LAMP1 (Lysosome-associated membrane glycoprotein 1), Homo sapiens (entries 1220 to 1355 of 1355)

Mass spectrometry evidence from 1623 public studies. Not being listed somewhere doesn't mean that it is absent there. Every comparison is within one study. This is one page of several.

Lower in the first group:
• primary B cells isolated from human peripheral blood and cultured; EBV infection (7 days) vs uninfected: 2.5× (n=3)
• primary B cells isolated from human peripheral blood and cultured; EBV infection (14 days) vs uninfected: 2.1× (n=3)
• human C3A hepatocellular carcinoma cells; 3D culture vs 2D culture: 2.3× (n=3)
• human Calu-3 cells; SARS-CoV-2 infection (24 h) vs mock: 1.4× (n=3)
• human cerebral organoids derived from stem cells; day 43 vs day 0 of differentiation: 1.5× (n=4)
• human cerebral organoids derived from stem cells; day 70 vs day 0 of differentiation: 1.3× (n=4)
• conditioned basal media from primary human coronary artery smooth muscle cells; wild-type anastellin (30 µM, 24 h) vs untreated: 1.9× (n=3)
• conditioned basal media from primary human coronary artery smooth muscle cells; L37AY40A mutant anastellin (30 µM, 24 h) vs untreated: 1.7× (n=3)
• adipocytes differentiated in culture from stromal vascular fraction cells of human subcutaneous adipose tissue; rosiglitazone vs solvent control: 1.8× (n=7)
• human Flp-In T-REx HEK293 cells inducibly expressing V5-FLAG-tagged GCase or empty vector; E326K GCase overexpression vs empty vector: 1.4× (n=2)
• human HEK293 Flp-In T-REx cells; ATP5MG-tFT expression vs no fusion protein: 1.6× (n=4)
• human HEK293 Flp-In T-REx cells; ATP5MG-tFT vs ILE-Deg-tFT expression: 1.9× (n=4)
• extracellular vesicles from human HEK-293T cells; TSPAN2 overexpression vs CD63 overexpression: 3.9× (n=3)
• mitochondria isolated from human HEK293T cells; CRISTA (SMIM26) knockout vs scramble control: 1.7× (n=4)
• lysosomes purified from human HEK293T cells; LYSET knockout vs wild type: 4.3× (n=3)
• immature hepatocytes (day 16 of differentiation) derived from human embryonic stem cells; HNF4A DNA-binding domain deletion vs wild type, at day 16: 3.1× (n=4)
• human HG-3 chronic lymphocytic leukaemia cells, fludarabine-resistance model 3 (doubling exposure); fludarabine-resistant vs sensitive cells, both with DMSO: 1.5× (n=4)
• secretome (conditioned medium) of human Huh-7 cells; 5 uM alpha-amanitin (24 h) vs DMSO control: 1.3× (n=2)
• human induced pluripotent stem cells 201B7 vs human dermal fibroblasts HDF1388 in culture; iPSC 201B7 vs parental dermal fibroblasts: 3.1× (n=3)
• human induced pluripotent stem cells differentiated into keratinocytes in culture; passage 0 vs day 17 of differentiation: 1.9× (n=5)
• human KOLF2.1J iPSCs differentiated into neurons in culture; day 7 of neuronal differentiation vs undifferentiated iPSCs: 1.9× (n=5)
• human KOLF2.1J iPSCs differentiated into neurons in culture; day 10 of neuronal differentiation vs undifferentiated iPSCs: 1.9× (n=5)
• human KOLF2.1J iPSCs differentiated into neurons in culture; day 14 of neuronal differentiation vs undifferentiated iPSCs: 2× (n=5)
• human KOLF2.1J iPSCs differentiated into neurons in culture; day 21 of neuronal differentiation vs undifferentiated iPSCs: 1.7× (n=5)
• human KOLF2.1J iPSCs differentiated into neurons in culture; day 28 of neuronal differentiation vs undifferentiated iPSCs: 2.2× (n=5)
• human K029A melanoma cells; chronic BRAF-inhibitor resistant vs parental, both DMSO-treated: 1.3× (n=3)
• human K562 cells; HSP90beta knockout vs empty vector: 1.9× (n=5)
• lysosomes isolated by Lyso-IP from human K562 CRISPRi cells (total lysosomal extract); ATP6V1E1 knockdown vs non-targeting control: 2× (n=3)
• kidney organoids differentiated from human induced pluripotent stem cells; day 34 vs day 22 of differentiation: 1.5× (n=3)
• human LNCaP prostate cancer cells grown as 3D organoids in matrix; bicalutamide-resistant vs parental: 1.8× (n=4)
• human LNCaP prostate cancer cells vs human RWPE-1 benign prostate epithelial cells; LNCaP prostate cancer cells vs benign RWPE-1 cells, both in MEM: 1.7× (n=3)
• human MCF-7 breast cancer cells; human plasma-like medium vs conventional DMEM, both in 2D culture: 1.9× (n=4)
• single human MDA cells; fixed for 24 h (1) vs fresh: 1.6× (n=19)
• human MDA-MB-231 breast cancer cells; Melbourne Medium vs conventional DMEM, both in 2D culture: 1.5× (n=4)
• human MDA-MB-231 breast cancer cells vs human MCF-10A breast epithelial cells; MDA-MB-231 triple-negative breast cancer cells vs non-tumorigenic MCF-10A cells: 1.6× (n=9)
• extracellular vesicles secreted by human MOLM-14 acute myeloid leukemia cells; 100 nM crenolanib vs DMSO control: 1.5× (n=3)
• extracellular vesicles secreted by human MOLM-14 acute myeloid leukemia cells; 10 nM crenolanib plus 50 nM HPI-1 vs DMSO control: 1.4× (n=3)
• in vitro polarized macrophages derived from blood monocytes of healthy donors; M1 polarization (LPS + IFN-gamma) vs M2 polarization (IL-4 + IL-13): 1.9× (n=3)
• monocyte-derived myeloid cells from healthy human blood donors; CAF-induced MDSC vs immature dendritic cells: 2.1× (n=3)
• human PC3 prostate cancer cells vs human RWPE-1 benign prostate epithelial cells; PC3 prostate cancer cells vs benign RWPE-1 cells, both in MEM: 2.8× (n=3)
• conditioned medium of term human placental explants; TiO2 nanoparticles (25 µg/mL, 48 h) vs untreated: quantified only in untreated (n=4)
• human induced pluripotent stem cell-derived retinal pigment epithelium monolayers; 12 h after enzymatic dissociation vs undissociated monolayer: 1.3× (n=3)
• human induced pluripotent stem cell-derived retinal pigment epithelium monolayers; 48 h after enzymatic dissociation vs undissociated monolayer: 1.7× (n=3)
• formalin-fixed paraffin-embedded soft tissue sarcoma tumours from patients; leiomyosarcoma vs undifferentiated pleomorphic sarcoma: 1.8× (n=10)
• formalin-fixed paraffin-embedded soft tissue sarcoma tumours from patients; synovial sarcoma vs undifferentiated pleomorphic sarcoma: 1.5× (n=8)
• sonicate fluid from arthroplasty components removed at revision surgery from people; periprosthetic joint infection vs non-infectious arthroplasty failure: 1.5× (n=24)
• human pluripotent stem cells differentiating into cerebral organoids; 4 days vs 0 min of differentiation: 1.6× (n=4)
• human pluripotent stem cells differentiating into cerebral organoids; 8 days vs 0 min of differentiation: 1.8× (n=4)
• human SUM159 breast cancer cells; MZ1-resistant vs parental: 1.8× (n=4)
• in vitro stimulated primary human T cells; chronic vs acute stimulation at day 6: 1.6× (n=3)
• in vitro stimulated primary human T cells; chronic vs acute stimulation at day 8: 1.6× (n=3)
• human U-2 OS osteosarcoma cells; CPSF6 knockdown vs non-silencing control, both at 37 °C: 1.7× (n=4)
• human U-2 OS osteosarcoma cells; CPSF6 knockdown vs non-silencing control, both at 39 °C: 1.6× (n=4)
• urine of adult people; CKD stage 5 vs healthy controls: 2.9× (n=6)
• urine of adult people; CKD stage 5 vs CKD stage 1: 3.4× (n=9)
• human WPMY-1 prostate stromal cells; miR-141 overexpression vs scrambled control: 1.7× (n=3)

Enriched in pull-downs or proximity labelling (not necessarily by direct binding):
• anti-HA pull-downs from human A549 cells constitutively expressing HA-tagged proteins; HA-calnexin pull-down vs HA tag alone, mock-infected: quantified only in CNX mock (n=4)
• anti-HA Lyso-IP from human ARPE19 cells; TMEM192-HA Lyso-IP of wild type cells vs cells without HA tag: 13× (n=4)
• extracellular vesicles from primary human dermal fibroblasts cultured in serum-free medium vs conditioned medium of primary human dermal fibroblasts cultured in serum-free medium; extracellular vesicles vs conditioned medium: 11× (n=3)
• neutravidin pull-downs of clicked probe-labeled proteins from human epithelial cancer cells; x-alk-TA probe with UV vs without UV: 320× (n=4)
• lysosome immunoprecipitates (LysoIP, HA-tagged) from patient-derived glioblastoma stem-like cells vs FLAG-tag control immunoprecipitates from patient-derived glioblastoma stem-like cells; HA lysosome IP vs FLAG control IP, both DMSO-treated: quantified only in HA DMSO (n=4)
• lysosome immunoprecipitates (LysoIP, HA-tagged) from patient-derived glioblastoma stem-like cells vs FLAG-tag control immunoprecipitates from patient-derived glioblastoma stem-like cells; HA lysosome IP vs FLAG control IP, both mepazine-treated: quantified only in HA mepazine (n=4)
• UV-crosslinked human HCT116 cells, RNA-crosslinked proteins released by targeted RNase H digestion; RNase H digestion of 28S rRNA vs no RNase H: 4.6× (n=5)
• GlcNAz click-chemistry pull-downs from human HEK293T cells; GlcNAz labeling vs no GlcNAz: 13× (n=3)
• human 293T cells; organic solvent extraction followed by Ti4+-IMAC capture vs total cell lysate: 24× (n=3)
• human 293T cells; organic solvent extraction of cross-linked nucleic acid-protein complexes vs total cell lysate: 3.6× (n=3)
• anti-ALFA pull-downs from human HEK293T CNX knockout cells; ALFA-calnexin pull-down vs empty vector pull-down: quantified only in ALFA-CNX (n=3)
• lysosome immunoprecipitations from human 293T cells expressing tagged TMEM192; TMEM192-3xHA vs TMEM192-2xFLAG IP, in parental cells: 43× (n=4)
• lysosome immunoprecipitations from human 293T cells expressing tagged TMEM192; TMEM192-3xHA vs TMEM192-2xFLAG IP, in TECPR2 mutant cells: 32× (n=4)
• culture medium of human 293T cells; biotinylated glycoproteins vs non-biotinylated background, parental cells: quantified only in PAR secretome (n=4)
• culture medium of human 293T cells; biotinylated glycoproteins vs non-biotinylated background, TECPR2 mutant cells: quantified only in MUT secretome (n=4)
• streptavidin pull-downs of APEX2-biotinylated proteins from human HEK293T cells; endosome APEX2 (2xFYVE) vs cytosolic APEX2 (NES): 2.8× (n=3)
• streptavidin pull-downs of APEX2-biotinylated proteins from human HEK293T cells; lysosomal APEX2 (LAMP1) vs cytosolic APEX2 (NES): 150× (n=3)
• streptavidin pull-downs of APEX2-biotinylated proteins from human HEK293T cells; late endosome/lysosome APEX2 (LAMTOR1) vs cytosolic APEX2 (NES): 26× (n=3)
• anti-myc pull-downs from human HEK293T cells; EMC1-myc (Bpa variants) pull-down vs empty vector control: 2.8× (n=4)
• anti-GFP pull-downs from human Hep3B hepatocellular carcinoma cells; NS1 T585E-GFP pull-down vs GFP alone: 2× (n=4)
• lung tumor tissue of non-small cell lung cancer patients; probe-labelled vs no-probe control, in tumor tissue: quantified only in Tumor probe (n=10)
• anti-galectin-9 immunoprecipitates from human monocyte-derived dendritic cells vs anti-IgG isotype control immunoprecipitates from human monocyte-derived dendritic cells; galectin-9 IP vs isotype IgG IP: quantified only in Gal9 IP (n=3)
• streptavidin pull-downs from patient-derived glioblastoma culture U3017MG; surface-biotinylated capture vs control capture, hypoxia: quantified only in Surface hypoxia (n=3)
• streptavidin pull-downs from patient-derived glioblastoma culture U3017MG; endocytosed biotinylated capture vs control capture, hypoxia: quantified only in Endocytosed hypoxia (n=3)
• primary high-grade serous ovarian cancer cells derived from patient ascites and cultured ex vivo; 3D spheres enriched for cancer stem cells vs adherent 2D culture: 3.9× (n=10)
• streptavidin-enriched proteins from human SJSA-1 cells photo-crosslinked with clickable probes; probe 2 vs Navtemadlin alone without probe: quantified only in Probe 2 (n=4)
• biotin-azide Neutravidin pull-downs of photo-crosslinked probe-labelled proteins from human SJSA-1 cells; OB-b3 probe (1 µM) vs null probe (20 µM): quantified only in OB-b3 probe (n=4)
• biotin-azide Neutravidin pull-downs of photo-crosslinked probe-labelled proteins from human SJSA-1 cells; OP-1 probe (10 µM) vs null probe (20 µM): quantified only in OP-1 probe (n=4)
• biotin-azide Neutravidin pull-downs of photo-crosslinked probe-labelled proteins from human SJSA-1 cells; PP-2 probe (5 µM) vs null probe (20 µM): quantified only in PP-2 probe (n=4)
• streptavidin-type (NeutrAvidin) enrichment of probe-labelled proteins from human SJSA-1 cells; OB-b3 probe vs parent compound OB-b alone: quantified only in probe (n=4)
• APEX2 proximity-labelling streptavidin pull-downs from human U2OS Flp-In T-REx cells expressing mitochondria-anchored FRB-FIS1; APEX2-ULK1-K46I vs APEX2 alone, both tethered to mitochondria: 5.6× (n=3)
• streptavidin pull-downs from human U87MG glioma cells; surface-biotinylated capture vs control capture, normoxia: quantified only in Surface normoxia (n=3)
• streptavidin pull-downs from human U87MG glioma cells; surface-biotinylated capture vs control capture, hypoxia: quantified only in Surface hypoxia (n=3)
• streptavidin pull-downs from human U87MG glioma cells; endocytosed biotinylated capture vs control capture, normoxia: quantified only in Endocytosed normoxia (n=3)
• streptavidin pull-downs from human U87MG glioma cells; endocytosed biotinylated capture vs control capture, hypoxia: quantified only in Endocytosed hypoxia (n=3)
• streptavidin pull-downs of biotinylated proteins from human umbilical vein endothelial cells (HUVEC); Rab3b-APEX2 pull-down vs NES-APEX2 pull-down: 2.3× (n=3)

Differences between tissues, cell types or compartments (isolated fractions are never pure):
• Homo sapiens; embryonal carcinoma cells vs foreskin fibroblasts: 3.4× lower (n=3)
• Homo sapiens A549 cells; late vs early endosomes, infected without amphotericin B: 6.5× higher (n=3)
• Homo sapiens; primary adipocytes vs stromal vascular fraction: 2.2× lower (n=7)
• guanidine-HCl extracts of thoracic aortic aneurysm tissue from patients; anion exchange late peak vs protein extract: 3.1× lower (n=4)
• archival FFPE triple-negative breast cancer tissue, laser-microdissected cellular neighborhoods; immune-enriched vs tumor-enriched cellular neighborhood: 2.3× higher (n=4)
• Homo sapiens cardiac progenitor cells extracellular vesicles; P2 subpopulation vs unfractionated bulk sEVs: 1.9× higher (n=4)
• Homo sapiens CD4+ T cells; membrane/organelle fraction vs cytosol, resting cells: 2.1× higher (n=3)
• cortical brain tissue of healthy adult humans; isolated cerebral vessels vs bulk cortical tissue: 2.4× higher (n=4)
• Homo sapiens cerebrospinal fluid; extracellular vesicles vs input CSF: 3.6× lower (n=2, technical repeats)
• Homo sapiens cultured cells; nucleus vs cytoplasm in mock-infected cells: 5.8× lower (n=4)
• conditioned medium of human DiFi colorectal cancer cells grown in a 3D hollow-fiber bioreactor; heavy EVs vs small EVs: 2.6× higher (n=4)
• Homo sapiens; embryonic stem cells vs foreskin fibroblasts: 10× lower (n=3)
• laser-capture microdissected formalin-fixed lung tissue from humans; epithelium overlying fibroblastic foci vs IPF alveoli: 1.9× lower (n=11)
• Homo sapiens; fibroblasts vs embryonic stem cells: 2.7× higher (n=3)
• Homo sapiens; fibroblasts vs iPSCs: 3.9× higher (n=3)
• Homo sapiens; foreskin fibroblasts vs H9 embryonic stem cells: 2.3× higher (n=3)
• Homo sapiens; foreskin fibroblasts vs HS980 embryonic stem cells: 2.3× higher (n=3)
• Homo sapiens foreskin fibroblasts; nuclear vs cytoplasmic fraction, mock-infected: 10× lower (n=3)
• Homo sapiens plasma membrane; HBMEC/ciB vs hCMEC/D3 plasma membrane: 2.4× lower (n=3)
• Homo sapiens HEK293 cells; plasma membrane vs whole cell lysate: 13× higher (n=3)
• Homo sapiens HEK293F cells; nuclear fraction vs cytoplasmic fraction: quantified only in cytoplasm input (n=4)
• human HEK293T cells expressing cleavable epitope-tagged REEP5; microsomes vs cell lysate: 1.8× higher (n=3)
• human HEK293T cells expressing cleavable epitope-tagged SEC61b; microsomes vs cell lysate: 2× higher (n=3)
• Homo sapiens; hepatic stellate cells vs hepatocytes: 3.6× higher (n=3)
• Homo sapiens; HepG2 cells vs PH5CH hepatocytes: 3.3× lower (n=3)
• Homo sapiens; HLE cells vs PH5CH hepatocytes: 3.8× lower (n=3)
• Homo sapiens; HT-29 cells vs iPSCs: 1.8× higher (n=3)
• Homo sapiens iPSC-derived cortical neurons; neurites vs somata, wild-type ZNF804A: 1.7× lower (n=5)
• extracellular vesicles from conditioned medium of human Jurkat cells; 30,000 g pellet vs 10,000 g pellet: 1.9× lower (n=3)
• extracellular vesicles from conditioned medium of human Jurkat cells; 100,000 g pellet vs 10,000 g pellet: 2.9× lower (n=3)
• Homo sapiens; KURAMOCHI vs OVSAHO cells: 1.6× lower (n=6)
• Homo sapiens; KURAMOCHI vs CAOV3 cells: 2.1× lower (n=6)
• Homo sapiens; low-density vs normal-density neutrophils, both from G-CSF-treated donors: 1.8× lower (n=6)
• serum-free conditioned medium of human MRC5 lung fibroblasts; extracellular vesicle fraction vs soluble factor fraction: 9.5× higher (n=5)
• Homo sapiens; ductal organoids vs exocrine tissue: 3.7× higher (n=2)
• Homo sapiens; PC3 vs 22RV1 cells, both vehicle controls in full medium: 3.4× lower (n=2)
• Homo sapiens; SCC-25 cells vs HSC-6 cells: 1.6× higher (n=3)
• human SW620 colorectal cancer cells; small extracellular vesicles vs cell lysate: 2× higher (n=3)
• Homo sapiens trophectoderm stem cells; extracellular vesicles vs whole cell lysate: 3.3× higher (n=6)
• Homo sapiens; whole adipose tissue vs stromal vascular fraction: 1.8× lower (n=7)

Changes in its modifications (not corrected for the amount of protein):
• K337 GlyGly(K) remnant of ubiquitin and ISG15 conjugation (P11279): lipid droplets isolated from oleic acid-treated, Mycobacterium tuberculosis-infected human THP-1 macrophages; ISG15 knockdown vs control: 1.9× higher (n=3)
• Y336 phosphotyrosine (P11279): washed blood platelets from healthy adult volunteers; CRP-XL (10 µg/ml, 5 min) vs resting: 1.5× lower (n=5)
• Y414 phosphorylation (P11279): human SW620 colon cancer cells transduced with retroviral vectors; Src expression vs mock: 32× higher (n=2)
• Y414 phosphotyrosine (P11279): human TMD8 lymphoma cells expressing BTK; pirtobrutinib vs DMSO in BTK L528W cells: 1.5× higher (n=3)